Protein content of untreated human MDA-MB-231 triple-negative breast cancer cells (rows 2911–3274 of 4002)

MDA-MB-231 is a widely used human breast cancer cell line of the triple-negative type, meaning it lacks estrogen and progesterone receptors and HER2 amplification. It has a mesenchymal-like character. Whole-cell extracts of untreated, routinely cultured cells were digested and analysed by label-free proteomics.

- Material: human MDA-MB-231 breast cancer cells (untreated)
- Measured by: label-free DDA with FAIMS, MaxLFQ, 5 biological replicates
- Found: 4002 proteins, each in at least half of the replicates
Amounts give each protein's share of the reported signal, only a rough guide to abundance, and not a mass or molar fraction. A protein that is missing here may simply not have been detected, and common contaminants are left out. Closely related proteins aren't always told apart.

2911. KDSR, 3-ketodihydrosphingosine reductase	25 ppm
2912. NCAPG2, Condensin-2 complex subunit G2	25 ppm
2913. WDR18, WD repeat-containing protein 18	25 ppm
2914. BASP1, Brain acid soluble protein 1	25 ppm
2915. CGGBP1, CGG triplet repeat-binding protein 1	25 ppm
2916. COASY, Bifunctional coenzyme A synthase	25 ppm
2917. ARHGAP18, Rho GTPase-activating protein 18	24 ppm
2918. MAP7D3, MAP7 domain-containing protein 3	24 ppm
2919. CSK, Tyrosine-protein kinase CSK	24 ppm
2920. ELMOD2, ELMO domain-containing protein 2	24 ppm
2921. TAOK3, Serine/threonine-protein kinase TAO3	24 ppm
2922. ANKRD17, Ankyrin repeat domain-containing protein 17	24 ppm
2923. ME3, NADP-dependent malic enzyme, mitochondrial	24 ppm
2924. YTHDC1, YTH domain-containing protein 1	24 ppm
2925. RSF1, Remodeling and spacing factor 1	24 ppm
2926. KCMF1, E3 ubiquitin-protein ligase KCMF1	24 ppm
2927. HSPA14, Heat shock 70 kDa protein 14	24 ppm
2928. NEU1, Sialidase-1	24 ppm
2929. TRAF2, TNF receptor-associated factor 2	24 ppm
2930. TBK1, Serine/threonine-protein kinase TBK1	24 ppm
2931. NOP10, H/ACA ribonucleoprotein complex subunit 3	24 ppm
2932. ROCK1, Rho-associated protein kinase 1	24 ppm
2933. MTMR1, Phosphatidylinositol-3-phosphate phosphatase MTMR1	24 ppm
2934. TIMM13, Mitochondrial import inner membrane translocase subunit Tim13	24 ppm
2935. DERL1, Derlin-1	24 ppm
2936. GTF2H2C/GTF2H2, General transcription factor IIH subunit 2-like protein	24 ppm
2937. ARIH2, E3 ubiquitin-protein ligase ARIH2	24 ppm
2938. RAB2B, Ras-related protein Rab-2B	24 ppm
2939. WAPL, Wings apart-like protein homolog	24 ppm
2940. PAXBP1, PAX3- and PAX7-binding protein 1	24 ppm
2941. DHX36, ATP-dependent DNA/RNA helicase DHX36	24 ppm
2942. LAMA5, Laminin subunit alpha-5	24 ppm
2943. MFAP1, Microfibrillar-associated protein 1	24 ppm
2944. NELFE, Negative elongation factor E	24 ppm
2945. CARS2, Probable cysteine--tRNA ligase, mitochondrial	24 ppm
2946. PRAG1, Inactive tyrosine-protein kinase PRAG1	24 ppm
2947. SSU72, RNA polymerase II subunit A C-terminal domain phosphatase SSU72	24 ppm
2948. DYNLT3, Dynein light chain Tctex-type 3	24 ppm
2949. TERF2IP, Telomeric repeat-binding factor 2-interacting protein 1	24 ppm
2950. ALKBH5, RNA demethylase ALKBH5	24 ppm
2951. JUND, Transcription factor JunD	24 ppm
2952. RNASEH2B, Ribonuclease H2 subunit B	24 ppm
2953. LLGL1, Lethal(2) giant larvae protein homolog 1	24 ppm
2954. ITPK1, Inositol-tetrakisphosphate 1-kinase	24 ppm
2955. RBM28, RNA-binding protein 28	24 ppm
2956. BMS1, Ribosome biogenesis protein BMS1 homolog	24 ppm
2957. PIK3R4, Phosphoinositide 3-kinase regulatory subunit 4	24 ppm
2958. EXOSC8, Exosome complex component RRP43	24 ppm
2959. TAF7, Transcription initiation factor TFIID subunit 7	24 ppm
2960. CRAT, Carnitine O-acetyltransferase	24 ppm
2961. COA7, Cytochrome c oxidase assembly factor 7	24 ppm
2962. ZRANB2, Zinc finger Ran-binding domain-containing protein 2	24 ppm
2963. NUDT16L1, Tudor-interacting repair regulator protein	24 ppm
2964. FILIP1L, Filamin A-interacting protein 1-like	24 ppm
2965. NDUFC2, NADH dehydrogenase [ubiquinone] 1 subunit C2	24 ppm
2966. NELFA, Negative elongation factor A	24 ppm
2967. PPP1R10, Serine/threonine-protein phosphatase 1 regulatory subunit 10	24 ppm
2968. WDR46, WD repeat-containing protein 46	24 ppm
2969. RIN1, Ras and Rab interactor 1	23 ppm
2970. MORF4L2, Mortality factor 4-like protein 2	23 ppm
2971. BTAF1, TATA-binding protein-associated factor 172	23 ppm
2972. ISY1, Pre-mRNA-splicing factor ISY1 homolog	23 ppm
2973. UAP1L1, UDP-N-acetylhexosamine pyrophosphorylase-like protein 1	23 ppm
2974. LAMC1, Laminin subunit gamma-1	23 ppm
2975. ALG5, Dolichyl-phosphate beta-glucosyltransferase	23 ppm
2976. RFC1, Replication factor C subunit 1	23 ppm
2977. MIX23, Protein MIX23	23 ppm
2978. POLR1D, DNA-directed RNA polymerases I and III subunit RPAC2	23 ppm
2979. RIOX2, Ribosomal oxygenase 2	23 ppm
2980. SPOUT1, 28S rRNA (uridine-N(3))-methyltransferase	23 ppm
2981. MRPL43, Large ribosomal subunit protein mL43	23 ppm
2982. CDK9, Cyclin-dependent kinase 9	23 ppm
2983. ISOC2, Isochorismatase domain-containing protein 2	23 ppm
2984. PACSIN3, Protein kinase C and casein kinase substrate in neurons protein 3	23 ppm
2985. QSOX1, Sulfhydryl oxidase 1	23 ppm
2986. MTCL1, Microtubule cross-linking factor 1	23 ppm
2987. CNPY3, Protein canopy homolog 3	23 ppm
2988. ERAL1, GTPase Era, mitochondrial	23 ppm
2989. RPAP3, RNA polymerase II-associated protein 3	23 ppm
2990. SAP30BP, SAP30-binding protein	23 ppm
2991. COIL, Coilin	23 ppm
2992. CC2D1A, Coiled-coil and C2 domain-containing protein 1A	23 ppm
2993. SMARCAD1, SWI/SNF-related matrix-associated actin-dependent regulator of chromatin subfamily A containing DEAD/H box 1	23 ppm
2994. WASHC2A, WASH complex subunit 2A	23 ppm
2995. ATE1, Arginyl-tRNA--protein transferase 1	23 ppm
2996. SURF6, Surfeit locus protein 6	23 ppm
2997. UTP15, U3 small nucleolar RNA-associated protein 15 homolog	23 ppm
2998. HDAC6, Protein deacetylase HDAC6	23 ppm
2999. NTPCR, Cancer-related nucleoside-triphosphatase	23 ppm
3000. KIF14, Kinesin-like protein KIF14	23 ppm
3001. CD274, Programmed cell death 1 ligand 1	23 ppm
3002. SNX24, Sorting nexin-24	23 ppm
3003. EXOC7, Exocyst complex component 7	23 ppm
3004. PSMB10, Proteasome subunit beta type-10	23 ppm
3005. PELP1, Proline-, glutamic acid- and leucine-rich protein 1	23 ppm
3006. YES1, Tyrosine-protein kinase Yes	23 ppm
3007. EXOC3, Exocyst complex component 3	23 ppm
3008. BAG5, BAG family molecular chaperone regulator 5	23 ppm
3009. RIPOR1, Rho family-interacting cell polarization regulator 1	23 ppm
3010. UEVLD, Ubiquitin-conjugating enzyme E2 variant 3	23 ppm
3011. NEDD4L, E3 ubiquitin-protein ligase NEDD4-like	23 ppm
3012. PDCD2L, Programmed cell death protein 2-like	23 ppm
3013. DARS2, Aspartate--tRNA ligase, mitochondrial	23 ppm
3014. GCLC, Glutamate--cysteine ligase catalytic subunit	23 ppm
3015. DIMT1, Dimethyladenosine transferase	23 ppm
3016. OXCT1, Succinyl-CoA:3-ketoacid coenzyme A transferase 1, mitochondrial	23 ppm
3017. PDCD11, Protein RRP5 homolog	23 ppm
3018. PCBD1, Pterin-4-alpha-carbinolamine dehydratase	23 ppm
3019. SDE2, Splicing regulator SDE2	23 ppm
3020. ZMYND8, MYND-type zinc finger-containing chromatin reader ZMYND8	23 ppm
3021. UBE2R2, Ubiquitin-conjugating enzyme E2 R2	23 ppm
3022. TMX3, Protein disulfide-isomerase TMX3	23 ppm
3023. GCC2, GRIP and coiled-coil domain-containing protein 2	23 ppm
3024. ARFGAP2, ADP-ribosylation factor GTPase-activating protein 2	23 ppm
3025. GOPC, Golgi-associated PDZ and coiled-coil motif-containing protein	23 ppm
3026. CTH, Cystathionine gamma-lyase	22 ppm
3027. CRNKL1, Crooked neck-like protein 1	22 ppm
3028. LSM7, U6 snRNA-associated Sm-like protein LSm7	22 ppm
3029. HOOK3, Protein Hook homolog 3	22 ppm
3030. MTCL2, Microtubule cross-linking factor 2	22 ppm
3031. SDAD1, Protein SDA1 homolog	22 ppm
3032. SLC30A1, Proton-coupled zinc antiporter SLC30A1	22 ppm
3033. EVPL, Envoplakin	22 ppm
3034. GATD1, Glutamine amidotransferase-like class 1 domain-containing protein 1	22 ppm
3035. PTPRG, Receptor-type tyrosine-protein phosphatase gamma	22 ppm
3036. P3H2, Prolyl 3-hydroxylase 2	22 ppm
3037. PIP4K2C, Phosphatidylinositol 5-phosphate 4-kinase type-2 gamma	22 ppm
3038. COL13A1, Collagen alpha-1(XIII) chain	22 ppm
3039. OCLN, Occludin	22 ppm
3040. MINPP1, Multiple inositol polyphosphate phosphatase 1	22 ppm
3041. GORASP2, Golgi reassembly-stacking protein 2	22 ppm
3042. TLE3, Transducin-like enhancer protein 3	22 ppm
3043. ARHGAP35, Rho GTPase-activating protein 35	22 ppm
3044. DVL2, Segment polarity protein dishevelled homolog DVL-2	22 ppm
3045. STRN, Striatin	22 ppm
3046. YRDC, Threonylcarbamoyl-AMP synthase	22 ppm
3047. MORC3, MORC family CW-type zinc finger protein 3	22 ppm
3048. RBM34, RNA-binding protein 34	22 ppm
3049. CWC27, Spliceosome-associated protein CWC27 homolog	22 ppm
3050. MRPS12, Small ribosomal subunit protein uS12m	22 ppm
3051. GLMN, Glomulin	22 ppm
3052. POGZ, Pogo transposable element with ZNF domain	22 ppm
3053. TGFB1I1, Transforming growth factor beta-1-induced transcript 1 protein	22 ppm
3054. IFITM3/IFITM2/IFITM1, Interferon-induced transmembrane protein 3	22 ppm
3055. RASA3, Ras GTPase-activating protein 3	22 ppm
3056. MRPS2, Small ribosomal subunit protein uS2m	22 ppm
3057. PSMB9, Proteasome subunit beta type-9	22 ppm
3058. PRC1, Protein regulator of cytokinesis 1	22 ppm
3059. ERLIN2, Erlin-2	22 ppm
3060. MPG, DNA-3-methyladenine glycosylase	22 ppm
3061. ERCC2, General transcription and DNA repair factor IIH helicase subunit XPD	22 ppm
3062. MRPL19, Large ribosomal subunit protein bL19m	22 ppm
3063. HMGCL, Hydroxymethylglutaryl-CoA lyase, mitochondrial	22 ppm
3064. CTTNBP2NL, CTTNBP2 N-terminal-like protein	22 ppm
3065. SNAP29, Synaptosomal-associated protein 29	22 ppm
3066. AAK1, AP2-associated protein kinase 1	22 ppm
3067. UTP11, Probable U3 small nucleolar RNA-associated protein 11	22 ppm
3068. MAPK3, Mitogen-activated protein kinase 3	22 ppm
3069. MVD, Diphosphomevalonate decarboxylase	22 ppm
3070. AFAP1, Actin filament-associated protein 1	22 ppm
3071. ASCC3, Activating signal cointegrator 1 complex subunit 3	22 ppm
3072. LIG4, DNA ligase 4	22 ppm
3073. USP4, Ubiquitin carboxyl-terminal hydrolase 4	22 ppm
3074. ADD3, Gamma-adducin	22 ppm
3075. SUZ12, Polycomb protein SUZ12	22 ppm
3076. IVD, Isovaleryl-CoA dehydrogenase, mitochondrial	22 ppm
3077. RETSAT, All-trans-retinol 13,14-reductase	22 ppm
3078. ISYNA1, Inositol-3-phosphate synthase 1	22 ppm
3079. EPN2, Epsin-2	22 ppm
3080. ACBD5, Acyl-CoA-binding domain-containing protein 5	22 ppm
3081. NDC1, Nucleoporin NDC1	22 ppm
3082. TMEM30A, Cell cycle control protein 50A	22 ppm
3083. NOP53, Ribosome biogenesis protein NOP53	22 ppm
3084. DCP1A, mRNA-decapping enzyme 1A	22 ppm
3085. CALCOCO2, Calcium-binding and coiled-coil domain-containing protein 2	21 ppm
3086. ENSA, Alpha-endosulfine	21 ppm
3087. FBXL18, F-box/LRR-repeat protein 18	21 ppm
3088. PPP1R9B, Neurabin-2	21 ppm
3089. TSSC4, U5 small nuclear ribonucleoprotein TSSC4	21 ppm
3090. CDKN2AIP, CDKN2A-interacting protein	21 ppm
3091. AIDA, Axin interactor, dorsalization-associated protein	21 ppm
3092. ARFIP2, Arfaptin-2	21 ppm
3093. EED, Polycomb protein EED	21 ppm
3094. RWDD1, RWD domain-containing protein 1	21 ppm
3095. ADISSP, Adipose-secreted signaling protein	21 ppm
3096. FRMD6, FERM domain-containing protein 6	21 ppm
3097. DCAF7, DDB1- and CUL4-associated factor 7	21 ppm
3098. FAM91A1, Protein FAM91A1	21 ppm
3099. POM121C, Nuclear envelope pore membrane protein POM 121C	21 ppm
3100. CLNS1A, Methylosome subunit pICln	21 ppm
3101. OTUD6B, Deubiquitinase OTUD6B	21 ppm
3102. STRN3, Striatin-3	21 ppm
3103. VEZF1, Vascular endothelial zinc finger 1	21 ppm
3104. QPCTL, Glutaminyl-peptide cyclotransferase-like protein	21 ppm
3105. SEC14L2, SEC14-like protein 2	21 ppm
3106. CSRP2, Cysteine and glycine-rich protein 2	21 ppm
3107. TSPYL5, Testis-specific Y-encoded-like protein 5	21 ppm
3108. PRKAG2, 5'-AMP-activated protein kinase subunit gamma-2	21 ppm
3109. CDC73, Parafibromin	21 ppm
3110. ACOX1, Peroxisomal acyl-coenzyme A oxidase 1	21 ppm
3111. QTRT1, Queuine tRNA-ribosyltransferase catalytic subunit 1	21 ppm
3112. RPF1, Ribosome production factor 1	21 ppm
3113. SNX8, Sorting nexin-8	21 ppm
3114. GCDH, Glutaryl-CoA dehydrogenase, mitochondrial	21 ppm
3115. FCHO2, F-BAR domain only protein 2	21 ppm
3116. PPIE, Peptidyl-prolyl cis-trans isomerase E	21 ppm
3117. CUX1, Homeobox protein cut-like 1	21 ppm
3118. RAB9A, Ras-related protein Rab-9A	21 ppm
3119. SHC1, SHC-transforming protein 1	21 ppm
3120. MNAT1, CDK-activating kinase assembly factor MAT1	21 ppm
3121. MED24, Mediator of RNA polymerase II transcription subunit 24	21 ppm
3122. AGR2, Anterior gradient protein 2 homolog	21 ppm
3123. MAP2K4, Dual specificity mitogen-activated protein kinase kinase 4	21 ppm
3124. UTP4, U3 small nucleolar RNA-associated protein 4 homolog	21 ppm
3125. RTF1, RNA polymerase-associated protein RTF1 homolog	21 ppm
3126. VPS50, Syndetin	21 ppm
3127. PNMA2, Paraneoplastic antigen Ma2	21 ppm
3128. DHRS7, Dehydrogenase/reductase SDR family member 7	21 ppm
3129. ZNF638, Zinc finger protein 638	21 ppm
3130. SERF2, Small EDRK-rich factor 2	21 ppm
3131. TANC1, Protein TANC1	21 ppm
3132. WDR74, WD repeat-containing protein 74	21 ppm
3133. TAB1, TGF-beta-activated kinase 1 and MAP3K7-binding protein 1	21 ppm
3134. SCAF1, Splicing factor, arginine/serine-rich 19	21 ppm
3135. VPS51, Vacuolar protein sorting-associated protein 51 homolog	21 ppm
3136. DCXR, L-xylulose reductase	21 ppm
3137. UTP25, U3 small nucleolar RNA-associated protein 25 homolog	21 ppm
3138. RIOK1, Serine/threonine-protein kinase RIO1	21 ppm
3139. TRMT1L, tRNA (guanine(27)-N(2))-dimethyltransferase	21 ppm
3140. TMEM263, Transmembrane protein 263	21 ppm
3141. PCK2, Phosphoenolpyruvate carboxykinase [GTP], mitochondrial	21 ppm
3142. CHML, Rab proteins geranylgeranyltransferase component A 2	21 ppm
3143. ZC3H18, Zinc finger CCCH domain-containing protein 18	20 ppm
3144. ZFAND1, AN1-type zinc finger protein 1	20 ppm
3145. HRAS, GTPase HRas	20 ppm
3146. TMBIM6, Bax inhibitor 1	20 ppm
3147. RIOK2, Serine/threonine-protein kinase RIO2	20 ppm
3148. TMED1, Transmembrane emp24 domain-containing protein 1	20 ppm
3149. SRA1, Steroid receptor RNA activator 1	20 ppm
3150. DOCK5, Dedicator of cytokinesis protein 5	20 ppm
3151. RDH14, Retinol dehydrogenase 14	20 ppm
3152. PPP2R5A, Serine/threonine-protein phosphatase 2A 56 kDa regulatory subunit alpha isoform	20 ppm
3153. SCAF11, Protein SCAF11	20 ppm
3154. GEMIN4, Gem-associated protein 4	20 ppm
3155. CPPED1, Serine/threonine-protein phosphatase CPPED1	20 ppm
3156. WDFY1, WD repeat and FYVE domain-containing protein 1	20 ppm
3157. LIG3, DNA ligase 3	20 ppm
3158. PSME4, Proteasome activator complex subunit 4	20 ppm
3159. MRRF, Ribosome-recycling factor, mitochondrial	20 ppm
3160. FLYWCH2, FLYWCH family member 2	20 ppm
3161. AMPD2, AMP deaminase 2	20 ppm
3162. FOSL2, Fos-related antigen 2	20 ppm
3163. SORT1, Sortilin	20 ppm
3164. PPFIA1, Liprin-alpha-1	20 ppm
3165. CHMP7, Charged multivesicular body protein 7	20 ppm
3166. NT5DC1, 5'-nucleotidase domain-containing protein 1	20 ppm
3167. EML3, Echinoderm microtubule-associated protein-like 3	20 ppm
3168. IKBKB, Inhibitor of nuclear factor kappa-B kinase subunit beta	20 ppm
3169. TRIP4, Activating signal cointegrator 1	20 ppm
3170. AP1S1, AP-1 complex subunit sigma-1A	20 ppm
3171. ELP6, Elongator complex protein 6	20 ppm
3172. NGDN, Neuroguidin	20 ppm
3173. PREB, Guanine nucleotide-exchange factor SEC12	20 ppm
3174. VAMP7, Vesicle-associated membrane protein 7	20 ppm
3175. RUNX1, Runt-related transcription factor 1	20 ppm
3176. ERI1, 3'-5' exoribonuclease 1	20 ppm
3177. DIAPH3, Protein diaphanous homolog 3	20 ppm
3178. NSUN5, 28S rRNA (cytosine-C(5))-methyltransferase	20 ppm
3179. GTF2H4, General transcription factor IIH subunit 4	20 ppm
3180. TANC2, Protein TANC2	20 ppm
3181. DIS3L2, DIS3-like exonuclease 2	20 ppm
3182. RAB13, Ras-related protein Rab-13	20 ppm
3183. KHDC4, KH homology domain-containing protein 4	20 ppm
3184. FKBP9, Peptidyl-prolyl cis-trans isomerase FKBP9	20 ppm
3185. TUBB4A, Tubulin beta-4A chain	20 ppm
3186. DNAAF10, Dynein axonemal assembly factor 10	20 ppm
3187. PTPN14, Tyrosine-protein phosphatase non-receptor type 14	20 ppm
3188. AUP1, Lipid droplet-regulating VLDL assembly factor AUP1	20 ppm
3189. ELP2, Elongator complex protein 2	20 ppm
3190. AKT1, RAC-alpha serine/threonine-protein kinase	20 ppm
3191. VPS53, Vacuolar protein sorting-associated protein 53 homolog	20 ppm
3192. KIF3B, Kinesin-like protein KIF3B	20 ppm
3193. PAAF1, Proteasomal ATPase-associated factor 1	20 ppm
3194. LENG1, Leukocyte receptor cluster member 1	20 ppm
3195. DAGLB, Diacylglycerol lipase-beta	20 ppm
3196. PDP1, [Pyruvate dehydrogenase [acetyl-transferring]]-phosphatase 1, mitochondrial	20 ppm
3197. ARHGAP45, Rho GTPase-activating protein 45	20 ppm
3198. AAR2, Protein AAR2 homolog	20 ppm
3199. RICTOR, Rapamycin-insensitive companion of mTOR	20 ppm
3200. IRS1, Insulin receptor substrate 1	20 ppm
3201. PI4K2A, Phosphatidylinositol 4-kinase type 2-alpha	20 ppm
3202. SETD3, Actin-histidine N-methyltransferase	20 ppm
3203. MIA2, Melanoma inhibitory activity protein 2	20 ppm
3204. GTF2E2, Transcription initiation factor IIE subunit beta	20 ppm
3205. ANAPC5, Anaphase-promoting complex subunit 5	20 ppm
3206. GALNT7, N-acetylgalactosaminyltransferase 7	20 ppm
3207. XAB2, Pre-mRNA-splicing factor SYF1	20 ppm
3208. SMURF2, E3 ubiquitin-protein ligase SMURF2	20 ppm
3209. DIDO1, Death-inducer obliterator 1	20 ppm
3210. CD58, Lymphocyte function-associated antigen 3	20 ppm
3211. DCTN3, Dynactin subunit 3	20 ppm
3212. CASP7, Caspase-7	20 ppm
3213. UBE3A, Ubiquitin-protein ligase E3A	20 ppm
3214. MRPS11, Small ribosomal subunit protein uS11m	20 ppm
3215. BAIAP2L1, BAR/IMD domain-containing adapter protein 2-like 1	19 ppm
3216. VPS33A, Vacuolar protein sorting-associated protein 33A	19 ppm
3217. PEF1, Peflin	19 ppm
3218. NBN, Nibrin	19 ppm
3219. ARMCX3, Armadillo repeat-containing X-linked protein 3	19 ppm
3220. XIAP, E3 ubiquitin-protein ligase XIAP	19 ppm
3221. CLIP2, CAP-Gly domain-containing linker protein 2	19 ppm
3222. LANCL1, Glutathione S-transferase LANCL1	19 ppm
3223. HCCS, Holocytochrome c-type synthase	19 ppm
3224. PUS7, Pseudouridylate synthase 7 homolog	19 ppm
3225. VPS33B, Vacuolar protein sorting-associated protein 33B	19 ppm
3226. FUT8, Alpha-(1,6)-fucosyltransferase	19 ppm
3227. PRIM1, DNA primase small subunit	19 ppm
3228. ZNF511, Zinc finger protein 511	19 ppm
3229. ATP6AP2, Renin receptor	19 ppm
3230. SYNE2, Nesprin-2	19 ppm
3231. KANK2, KN motif and ankyrin repeat domain-containing protein 2	19 ppm
3232. SCLY, Selenocysteine lyase	19 ppm
3233. GALNT3, Polypeptide N-acetylgalactosaminyltransferase 3	19 ppm
3234. UBFD1, Ubiquitin domain-containing protein UBFD1	19 ppm
3235. NDUFS8, NADH dehydrogenase [ubiquinone] iron-sulfur protein 8, mitochondrial	19 ppm
3236. RPS6KA4, Ribosomal protein S6 kinase alpha-4	19 ppm
3237. EMC3, ER membrane protein complex subunit 3	19 ppm
3238. AKAP12, A-kinase anchor protein 12	19 ppm
3239. LACTB, Serine beta-lactamase-like protein LACTB, mitochondrial	19 ppm
3240. THYN1, Thymocyte nuclear protein 1	19 ppm
3241. MCRIP1, Mapk-regulated corepressor-interacting protein 1	19 ppm
3242. PRCP, Lysosomal Pro-X carboxypeptidase	19 ppm
3243. MEMO1, Protein MEMO1	19 ppm
3244. TELO2, Telomere length regulation protein TEL2 homolog	19 ppm
3245. COL6A1, Collagen alpha-1(VI) chain	19 ppm
3246. RNF20, E3 ubiquitin-protein ligase BRE1A	19 ppm
3247. TRIO, Triple functional domain protein	19 ppm
3248. GSTT2B/GSTT2, Glutathione S-transferase theta-2B	19 ppm
3249. POFUT2, GDP-fucose protein O-fucosyltransferase 2	19 ppm
3250. HS2ST1, Heparan sulfate 2-O-sulfotransferase 1	19 ppm
3251. RAMAC/RAMACL, RNA guanine-N7 methyltransferase activating subunit	19 ppm
3252. MRI1, Methylthioribose-1-phosphate isomerase	19 ppm
3253. KIF20A, Kinesin-like protein KIF20A	19 ppm
3254. IRF2BP1, Interferon regulatory factor 2-binding protein 1	19 ppm
3255. METTL5, rRNA N(6)-adenosine-methyltransferase METTL5	19 ppm
3256. MRPL53, Large ribosomal subunit protein mL53	19 ppm
3257. TAMM41, Phosphatidate cytidylyltransferase, mitochondrial	19 ppm
3258. MAOA, Amine oxidase [flavin-containing] A	19 ppm
3259. MRPL48, Large ribosomal subunit protein mL48	19 ppm
3260. NEMF, Ribosome quality control complex subunit NEMF	19 ppm
3261. FUNDC2, FUN14 domain-containing protein 2	19 ppm
3262. STRIP1, Striatin-interacting protein 1	19 ppm
3263. RABL6, Rab-like protein 6	19 ppm
3264. CWF19L1, CWF19-like protein 1	19 ppm
3265. BRD2, Bromodomain-containing protein 2	19 ppm
3266. RCC1L, RCC1-like G exchanging factor-like protein	19 ppm
3267. BOD1L1, Biorientation of chromosomes in cell division protein 1-like 1	19 ppm
3268. LRRC1, Leucine-rich repeat-containing protein 1	19 ppm
3269. CTDSPL2, CTD small phosphatase-like protein 2	19 ppm
3270. ARHGAP12, Rho GTPase-activating protein 12	19 ppm
3271. HERC2, E3 ubiquitin-protein ligase HERC2	19 ppm
3272. CDK12, Cyclin-dependent kinase 12	19 ppm
3273. C8orf33, UPF0488 protein C8orf33	19 ppm
3274. POLR1A, DNA-directed RNA polymerase I subunit RPA1	19 ppm